Calpain-8 (CAPN8), Homo sapiens

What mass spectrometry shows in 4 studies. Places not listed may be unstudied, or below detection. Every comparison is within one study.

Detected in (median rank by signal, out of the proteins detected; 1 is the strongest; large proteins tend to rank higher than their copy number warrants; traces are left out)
* PSN1 cells; #3600 of 8900 (1 study)
* LS1034 cells; #4100 of 7900 (1 study)
* pancreas; #4100 of 6200 (1 study)

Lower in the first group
* squamous cell carcinoma vs adenocarcinoma [early-stage non-small cell lung cancer tumours]: 1.6x (n=32)
* large cell carcinoma vs adenocarcinoma [early-stage non-small cell lung cancer tumours]: 1.4x (n=22)
* large cell neuroendocrine carcinoma vs adenocarcinoma [early-stage non-small cell lung cancer tumours]: 1.7x (n=10)